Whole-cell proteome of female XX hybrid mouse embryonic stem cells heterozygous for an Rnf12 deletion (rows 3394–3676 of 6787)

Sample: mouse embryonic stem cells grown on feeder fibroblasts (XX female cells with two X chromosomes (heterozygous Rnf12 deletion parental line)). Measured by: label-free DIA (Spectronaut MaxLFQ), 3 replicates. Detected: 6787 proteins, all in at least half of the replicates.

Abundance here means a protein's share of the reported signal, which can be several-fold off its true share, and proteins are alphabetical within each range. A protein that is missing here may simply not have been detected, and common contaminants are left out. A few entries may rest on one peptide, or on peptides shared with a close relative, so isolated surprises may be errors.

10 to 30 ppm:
Abhd11 (sn-1-specific diacylglycerol lipase ABHD11) [Q8K4F5]; Acbd5 (Acyl-CoA-binding domain-containing protein 5) [Q5XG73]; Akr7a2 (Aflatoxin B1 aldehyde reductase member 2) [Q8CG76]; Arid5b (AT-rich interactive domain-containing protein 5B) [Q8BM75]; Bcl7c (B-cell CLL/lymphoma 7 protein family member C) [O08664]; Brpf1 (Peregrin) [B2RRD7]; Brwd1 (Bromodomain and WD repeat-containing protein 1) [Q921C3]; Ca2 (Carbonic anhydrase 2) [P00920]; Capns1 (Calpain small subunit 1) [O88456]; Cbl (E3 ubiquitin-protein ligase CBL) [P22682]; Cecr2 (Chromatin remodeling regulator CECR2) [E9Q2Z1]; Cept1 (Choline/ethanolaminephosphotransferase 1) [Q8BGS7]; Clasp2 (CLIP-associating protein 2) [Q8BRT1]; Clgn (Calmegin) [P52194]; Cnnm3 (Metal transporter CNNM3) [Q32NY4]; Cox20 (Cytochrome c oxidase assembly protein COX20, mitochondrial) [Q9D7J4]; Dicer1 (Endoribonuclease Dicer) [Q8R418]; Erc1 (Isoform of Q99MI1, ELKS/Rab6-interacting/CAST family member 1) [F8VPM7]; Erg28 (Ergosterol biosynthetic protein 28 homolog) [Q9ERY9]; Galnt7 (N-acetylgalactosaminyltransferase 7) [Q80VA0]; Gcc2 (GRIP and coiled-coil domain-containing protein 2) [Q8CHG3]; Gmppb (Mannose-1-phosphate guanylyltransferase catalytic subunit beta) [Q8BTZ7]; Gpc3 (Glypican-3) [Q8CFZ4]; Gss (Glutathione synthetase) [P51855]; Kat5 (Histone acetyltransferase KAT5) [Q8CHK4]; Kmt2d (Isoform of Q6PDK2, [histone H3]-lysine(4) N-methyltransferase) [A0A0A0MQ73]; Lsm6 (U6 snRNA-associated Sm-like protein LSm6) [P62313]; Maco1 (Macoilin) [Q7TQE6]; Mob4 (MOB-like protein phocein) [Q6PEB6]; Msi2 (RNA-binding protein Musashi homolog 2) [Q920Q6].
Naa20 (N-alpha-acetyltransferase 20) [P61600]; Nbn (Nibrin) [Q9R207]; Ncapd3 (Condensin-2 complex subunit D3) [Q6ZQK0]; Ngrn (Neugrin) [Q99KS2]; Nsmce2 (E3 SUMO-protein ligase NSE2) [Q91VT1]; Nucb2 (Nucleobindin-2) [P81117]; Osbpl8 (Oxysterol-binding protein-related protein 8) [B9EJ86]; Pafah1b3 (Platelet-activating factor acetylhydrolase IB subunit alpha1) [Q61205]; Parg (Poly(ADP-ribose) glycohydrolase) [O88622]; Patl1 (Protein PAT1 homolog 1) [Q3TC46]; Pdpk1 (3-phosphoinositide-dependent protein kinase 1) [Q9Z2A0]; Pepd (Xaa-Pro dipeptidase) [Q11136]; Pex16 (Peroxisomal membrane protein PEX16) [Q91XC9]; Pir (Pirin) [Q9D711]; Ppp4r1 (Serine/threonine-protein phosphatase 4 regulatory subunit 1) [Q8K2V1]; Prcc (Papillary Renal Cell carcinoma (Translocation-associated)) [Q9EQC8]; Rab11fip1 (Isoform of Q9D620, Rab11 family-interacting protein 1) [E9Q8L9]; Rab4a (Ras-related protein Rab-4A) [P56371]; Rab4b (Ras-related protein Rab-4B) [Q91ZR1]; Rheb (GTP-binding protein Rheb) [Q921J2]; Stam2 (Signal transducing adapter molecule 2) [O88811]; Tbcd (Tubulin-specific chaperone D) [Q8BYA0]; Thada (tRNA (32-2'-O)-methyltransferase regulator THADA) [A8C756]; Tmed7 (Transmembrane p24-trafficking protein 7) [D3YZZ5]; Tmem109 (Voltage-gated monoatomic cation channel TMEM109) [Q3UBX0]; Trir (Telomerase RNA component interacting RNase) [Q9D735]; Zmat2 (Zinc finger matrin-type protein 2) [Q9CPW7]; Znf706 (Zinc finger protein 706) [Q9D115].

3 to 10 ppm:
Aacs (Acetoacetyl-CoA synthetase) [Q9D2R0]; Abcb1b (ATP-dependent translocase ABCB1) [P06795]; Adgre5 (Isoform of Q9Z0M6, Adhesion G protein-coupled receptor E5) [A0A0D9SEG8]; Aebp2 (Zinc finger protein AEBP2) [Q9Z248]; Agtrap (Type-1 angiotensin II receptor-associated protein) [Q9WVK0]; Apc (Adenomatous polyposis coli protein) [Q61315]; Appl1 (DCC-interacting protein 13-alpha) [Q8K3H0]; Arhgap21 (Rho GTPase-activating protein 21) [Q6DFV3]; Arhgef7 (Rho guanine nucleotide exchange factor 7) [Q9ES28]; Arid3b (AT-rich interactive domain-containing protein 3B) [Q9Z1N7]; Arl6ip6 (ADP-ribosylation factor-like protein 6-interacting protein 6) [Q8BH07]; Armcx1 (Armadillo repeat-containing X-linked protein 1) [Q9CX83]; Armcx2 (Armadillo repeat-containing X-linked protein 2) [Q6A058]; Ascc3 (Activating signal cointegrator 1 complex subunit 3) [E9PZJ8]; Atm (Serine-protein kinase ATM) [Q62388]; Atp6v1g1 (V-type proton ATPase subunit G 1) [Q9CR51]; Babam1 (BRISC and BRCA1-A complex member 1) [Q3UI43]; Banp (Protein BANP) [Q8VBU8]; Bard1 (BRCA1-associated RING domain protein 1) [O70445]; Bicral (BRD4-interacting chromatin-remodeling complex-associated protein-like) [Q8CHH5]; Bid (BH3-interacting domain death agonist) [P70444]; Brwd3 (Bromodomain and WD repeat-containing protein 3) [A2AHJ4]; Carnmt1 (Carnosine N-methyltransferase) [Q80UY1]; Casp8ap2 (CASP8-associated protein 2) [Q9WUF3]; Cast (Calpastatin) [P51125]; Cc2d1b (Coiled-coil and C2 domain-containing protein 1B) [Q8BRN9]; Ccdc134 (Coiled-coil domain-containing protein 134) [Q8C7V8]; Ccdc22 (Coiled-coil domain-containing protein 22) [Q9JIG7]; Ccdc6 (Coiled-coil domain-containing protein 6) [D3YZP9].
Ccnt1 (Cyclin-T1) [Q9QWV9]; Cdc6 (Cell division control protein 6 homolog) [O89033]; Cdk5rap1 (Mitochondrial tRNA methylthiotransferase CDK5RAP1) [Q8BTW8]; Cfl2 (Cofilin-2) [P45591]; Chchd6 (MICOS complex subunit Mic25) [Q91VN4]; Chd2 (Chromodomain-helicase-DNA-binding protein 2) [E9PZM4]; Chmp2a (Charged multivesicular body protein 2a) [Q9DB34]; Chmp3 (Charged multivesicular body protein 3) [Q9CQ10]; Cmc2 (COX assembly mitochondrial protein 2 homolog) [Q8K199]; Cmtr1 (Cap-specific mRNA (nucleoside-2'-O-)-methyltransferase 1) [Q9DBC3]; Cnn1 (Calponin-1) [Q08091]; Cnn2 (Calponin-2) [Q08093]; Cnot8 (CCR4-NOT transcription complex subunit 8) [Q9D8X5]; Comt (Catechol O-methyltransferase) [O88587]; Coq5 (2-methoxy-6-polyprenyl-1,4-benzoquinol methylase, mitochondrial) [Q9CXI0]; Coq7 (NADPH-dependent 3-demethoxyubiquinone 3-hydroxylase, mitochondrial) [P97478]; Coq8b (Atypical kinase COQ8B, mitochondrial) [Q566J8]; Coq9 (Ubiquinone biosynthesis protein COQ9, mitochondrial) [Q8K1Z0]; Cpne3 (Copine-3) [Q8BT60]; Crabp1 (Cellular retinoic acid-binding protein 1) [P62965]; Crk (Adapter molecule crk) [Q64010]; Csnk1g2 (Casein kinase I isoform gamma-2) [Q8BVP5]; Cst3 (Cystatin-C) [P21460]; Cul7 (Cullin-7) [Q8VE73]; Cuta (Protein CutA) [Q9CQ89]; Cyp2a4/Cyp2a5 (Cytochrome P450 2A4) [P15392]; Dcun1d5 (DCN1-like protein 5) [Q9CXV9]; Ddah1 (N(G),N(G)-dimethylarginine dimethylaminohydrolase 1) [Q9CWS0]; Ddx59 (Probable ATP-dependent RNA helicase DDX59) [Q9DBN9].
Dhrs4 (Dehydrogenase/reductase SDR family member 4) [Q99LB2]; Dhx35 (RNA helicase) [A2ACQ1]; Drap1 (Dr1-associated corepressor) [Q9D6N5]; Eci2 (Enoyl-CoA delta isomerase 2) [Q9WUR2]; Efhd2 (Isoform of Q9D8Y0, EF-hand domain-containing protein D2) [Q8C845]; Ehhadh (Peroxisomal bifunctional enzyme) [Q9DBM2]; Eipr1 (EARP and GARP complex-interacting protein 1) [Q8K0G5]; Elovl5 (Very long chain fatty acid elongase 5) [Q8BHI7]; Enox1 (Ecto-NOX disulfide-thiol exchanger 1) [Q8BHR2]; Epb41l3 (Band 4.1-like protein 3) [Q9WV92]; Epc2 (Enhancer of polycomb homolog 2) [Q8C0I4]; Ephx2 (Bifunctional epoxide hydrolase 2) [P34914]; Farp1 (FERM, ARHGEF and pleckstrin domain-containing protein 1) [F8VPU2]; Gfpt1 (Glutamine--fructose-6-phosphate aminotransferase [isomerizing] 1) [P47856]; Gins1 (DNA replication complex GINS protein PSF1) [Q9CZ15]; Gins4 (DNA replication complex GINS protein SLD5) [Q99LZ3]; Gipc1 (PDZ domain-containing protein GIPC1) [Q9Z0G0]; Golga7 (Golgin subfamily A member 7) [Q91W53]; Golt1b (Vesicle transport protein GOT1B) [Q9CR60]; Gpx4 (Phospholipid hydroperoxide glutathione peroxidase GPX4) [O70325]; Grpel2 (GrpE protein homolog 2, mitochondrial) [O88396]; Grtp1 (Growth hormone-regulated TBC protein 1) [Q9D3N8]; Gtf2a1 (Transcription initiation factor IIA subunit 1) [Q99PM3]; H2-D1 (H-2 class I histocompatibility antigen, D-B alpha chain) [P01899]; Haus5 (HAUS augmin-like complex subunit 5) [Q9D786]; Helb (DNA helicase B) [Q6NVF4]; Helz (Probable helicase with zinc finger domain) [Q6DFV5]; Higd1a (HIG1 domain family member 1A, mitochondrial) [Q9JLR9]; Hspbp1 (Hsp70-binding protein 1) [Q99P31].
Ifrd1 (Interferon-related developmental regulator 1) [P19182]; Ikbip (Isoform of Q9DBZ1, Inhibitor of nuclear factor kappa-B kinase-interacting protein) [E9QMH7]; Ing3 (Inhibitor of growth protein 3) [Q8VEK6]; Inppl1 (Phosphatidylinositol 3,4,5-trisphosphate 5-phosphatase 2) [Q6P549]; Kdsr (3-ketodihydrosphingosine reductase) [Q6GV12]; Kidins220 (Isoform of E9Q9B7, Kinase D-interacting substrate 220) [A0A1Y7VME9]; Kmt2a (Histone-lysine N-methyltransferase 2A) [P55200]; Knl1 (Outer kinetochore KNL1 complex subunit KNL1) [Q66JQ7]; Kntc1 (Kinetochore-associated protein 1) [Q8C3Y4]; Leng8 (Isoform of Q8CBY3, Leukocyte receptor cluster member 8 homolog) [D3YWS8]; Llgl1 (Lethal(2) giant larvae protein homolog 1) [Q80Y17]; Lrrfip2 (Isoform of Q91WK0, Leucine-rich repeat flightless-interacting protein 2) [A0A0G2JEP4]; Lyrm4 (LYR motif-containing protein 4) [Q8K215]; Lzic (Protein LZIC) [Q8K3C3]; Maged2 (MAGE family member D2) [Q9ER67]; Man1b1 (Endoplasmic reticulum mannosyl-oligosaccharide 1,2-alpha-mannosidase) [A2AJ15]; Marchf5 (E3 ubiquitin-protein ligase MARCHF5) [Q3KNM2]; Mau2 (MAU2 chromatid cohesion factor homolog) [Q9D2X5]; Me1 (NADP-dependent malic enzyme) [P06801]; Med16 (Mediator of RNA polymerase II transcription subunit 16) [Q6PGF3]; Mettl17 (Ribosome assembly protein METTL17, mitochondrial) [Q3U2U7]; Mmp14 (Matrix metalloproteinase-14) [P53690]; Mob1a (MOB kinase activator 1A) [Q921Y0]; Morc1 (MORC family CW-type zinc finger protein 1) [Q9WVL5]; Mrps18c (Small ribosomal subunit protein bS18m) [Q8R2L5]; Mtfr1l (Mitochondrial fission regulator 1-like) [Q9CWE0]; Mtnd4 (NADH-ubiquinone oxidoreductase chain 4) [P03911]; Mvd (Diphosphomevalonate decarboxylase) [Q99JF5]; Myo5a (Isoform of Q99104, Unconventional myosin-Va) [D3YZ62].
Naf1 (Isoform of Q3UMQ8, H/ACA ribonucleoprotein complex non-core subunit NAF1) [E9QJT2]; Ncaph2 (Condensin-2 complex subunit H2) [Q8BSP2]; Ncor2 (Isoform of Q9WU42, Nuclear receptor corepressor 2) [F8VQL9]; Ndufa11 (NADH dehydrogenase [ubiquinone] 1 alpha subcomplex subunit 11) [Q9D8B4]; Ndufab1 (Acyl carrier protein, mitochondrial) [Q9CR21]; Ndufs5 (NADH dehydrogenase [ubiquinone] iron-sulfur protein 5) [Q99LY9]; Necap1 (Adaptin ear-binding coat-associated protein 1) [Q9CR95]; Nfya (Nuclear transcription factor Y subunit alpha) [P23708]; Niban1 (Protein Niban 1) [Q3UW53]; Nsmce1 (Non-structural maintenance of chromosomes element 1 homolog) [Q9D720]; Nucks1 (Nuclear ubiquitous casein and cyclin-dependent kinase substrate 1) [Q80XU3]; Palld (Palladin) [Q9ET54]; Pard3 (Partitioning defective 3 homolog) [Q99NH2]; Parvb (Beta-parvin) [Q9ES46]; Pih1d1 (PIH1 domain-containing protein 1) [Q9CQJ2]; Pip4k2b (Phosphatidylinositol 5-phosphate 4-kinase type-2 beta) [Q80XI4]; Pip4p1 (Type 1 phosphatidylinositol 4,5-bisphosphate 4-phosphatase) [Q3TWL2]; Pklr (Isoform of P53657, Pyruvate kinase) [E9Q509]; Plekha5 (Isoform of E9Q6H8, Pleckstrin homology domain-containing, family A member 5) [E9Q6H8]; Pltp (Phospholipid transfer protein) [P55065]; Pmm2 (Phosphomannomutase 2) [Q9Z2M7]; Pole3 (DNA polymerase epsilon subunit 3) [Q9JKP7]; Polr1h (DNA-directed RNA polymerase I subunit RPA12) [Q791N7]; Polr3f (DNA-directed RNA polymerase III subunit RPC6) [Q921X6]; Pomp (Proteasome maturation protein) [Q9CQT5]; Pou2f1 (POU domain, class 2, transcription factor 1) [P25425]; Ppfibp1 (Liprin-beta-1) [Q8C8U0]; Ppme1 (Protein phosphatase methylesterase 1) [Q8BVQ5]; Ppp1r14b (Protein phosphatase 1 regulatory subunit 14B) [Q62084].
Ppp1r2 (Protein phosphatase inhibitor 2) [Q9DCL8]; Ppp1r9b (Neurabin-2) [Q6R891]; Ppp2r5e (Serine/threonine-protein phosphatase 2A 56 kDa regulatory subunit epsilon isoform) [Q61151]; Prcp (Lysosomal Pro-X carboxypeptidase) [Q7TMR0]; Proser1 (Proline and serine-rich protein 1) [Q5PRE5]; Psen1 (Presenilin-1) [P49769]; Psmf1 (Proteasome inhibitor PI31 subunit) [Q8BHL8]; Psmg3 (Proteasome assembly chaperone 3) [Q9CZH3]; Ptms (Parathymosin) [Q9D0J8]; Ptpn11 (Tyrosine-protein phosphatase non-receptor type 11) [P35235]; Purb (Transcriptional regulator protein Pur-beta) [O35295]; Pusl1 (tRNA pseudouridine synthase-like 1) [A2ADA5]; Q3TQI7 (Splicing factor C9orf78 homolog); Q6PIU9 (Uncharacterized protein FLJ45252 homolog); Q80WR5 (UPF0688 protein C1orf174 homolog); Qtrt1 (Queuine tRNA-ribosyltransferase catalytic subunit 1) [Q9JMA2]; Rabep2 (Rab GTPase-binding effector protein 2) [Q91WG2]; Ralbp1 (RalA-binding protein 1) [Q62172]; Rbis (Ribosomal biogenesis factor) [Q0VG62]; Rbm4b (RNA-binding protein 4B) [Q8VE92]; Rexo2 (Oligoribonuclease, mitochondrial) [Q9D8S4]; Rnf113a1 (Ring finger protein 113A1) [Q8R3P8]; Rprd1a (Regulation of nuclear pre-mRNA domain-containing protein 1A) [Q8VDS4]; RtcA (RNA 3'-terminal phosphate cyclase) [Q9D7H3]; Rybp (RING1 and YY1-binding protein) [Q8CCI5]; Saal1 (Protein SAAL1) [Q9D2C2]; Sdhd (Succinate dehydrogenase [ubiquinone] cytochrome b small subunit, mitochondrial) [Q9CXV1]; Sec24a (Protein transport protein Sec24A) [Q3U2P1]; Serpinb6c (Serine (or cysteine) peptidase inhibitor, clade B, member 6c) [W4VSP4].
Sh3bp4 (SH3 domain-binding protein 4) [Q921I6]; Skic3 (Superkiller complex protein 3) [F8VPK0]; Slc7a6os (Probable RNA polymerase II nuclear localization protein SLC7A6OS) [Q7TPE5]; Slmap (Sarcolemmal membrane-associated protein) [Q3URD3]; Smad2 (Mothers against decapentaplegic homolog 2) [Q62432]; Smim11 (Small integral membrane protein 11) [Q99J19]; Snip1 (Smad nuclear-interacting protein 1) [Q8BIZ6]; Snx4 (Sorting nexin-4) [Q91YJ2]; Sox15 (Transcription factor SOX-15) [P43267]; Spg7 (Mitochondrial inner membrane m-AAA protease component paraplegin) [Q3ULF4]; Spindoc (Spindlin interactor and repressor of chromatin-binding protein) [Q05AH6]; Stom (Stomatin) [P54116]; Stx6 (Syntaxin-6) [Q9JKK1]; Stx8 (Syntaxin-8) [O88983]; Taf10 (Transcription initiation factor TFIID subunit 10) [Q8K0H5]; Taf3 (Transcription initiation factor TFIID subunit 3) [Q5HZG4]; Taf4 (Isoform of E9QAP7, TATA-box-binding protein-associated factor 4) [A0A2I3BPN6]; Taf8 (Transcription initiation factor TFIID subunit 8) [Q9EQH4]; Tanc1 (Protein TANC1) [Q0VGY8]; Tbp (TATA-box-binding protein) [P29037]; Tbx3 (T-box transcription factor TBX3) [P70324]; Tcl1a (T-cell leukemia/lymphoma protein 1A) [P56280]; Tcp11l2 (T-complex protein 11-like protein 2) [Q8K1H7]; Tdrd3 (Tudor domain-containing protein 3) [Q91W18]; Tenm4 (Teneurin-4) [Q3UHK6]; Timm8b (Mitochondrial import inner membrane translocase subunit Tim8 B) [P62077]; Timmdc1 (Complex I assembly factor TIMMDC1, mitochondrial) [Q8BUY5]; Tmem115 (Transmembrane protein 115) [Q9WUH1]; Tmem167a (Protein kish-A) [Q9CR64].
Tmem230 (Transmembrane protein 230) [Q8CIB6]; Tmem237 (Transmembrane protein 237) [Q3V0J1]; Tmem30a (Cell cycle control protein 50A) [Q8VEK0]; Tp53 (Cellular tumor antigen p53) [P02340]; Trip11 (Thyroid hormone receptor interactor 11) [E9Q512]; Ttc1 (Tetratricopeptide repeat protein 1) [Q91Z38]; Ttc5 (Tetratricopeptide repeat protein 5) [Q99LG4]; Unc45a (Protein unc-45 homolog A) [Q99KD5]; Uqcc1 (Ubiquinol-cytochrome c reductase complex assembly factor 1) [Q9CWU6]; Vamp7 (Vesicle-associated membrane protein 7) [P70280]; Vamp8 (Vesicle-associated membrane protein 8) [O70404]; Vkorc1l1 (Vitamin K epoxide reductase complex subunit 1-like protein 1) [Q6TEK5]; Wnk1 (Serine/threonine-protein kinase WNK1) [P83741]; Yeats2 (YEATS domain-containing protein 2) [Q3TUF7]; Zbtb10 (Zinc finger and BTB domain-containing 10) [E9Q8X5]; Zcchc3 (Zinc finger CCHC domain-containing protein 3) [Q8BPK2]; Zcchc9 (Zinc finger CCHC domain-containing protein 9) [Q8R1J3]; Zfp217 (Zinc finger protein 217) [Q3U0X6]; Zfp384 (Isoform of E9Q1A5, Zinc finger protein 384) [D3YX49]; Zfp997 (Isoform of L7N208, Zinc finger protein 997) [A0A571BGF1]; Znf428 (Zinc finger protein 428) [Q8C1M2]; Znf48 (Zinc finger protein 48) [Q3US17].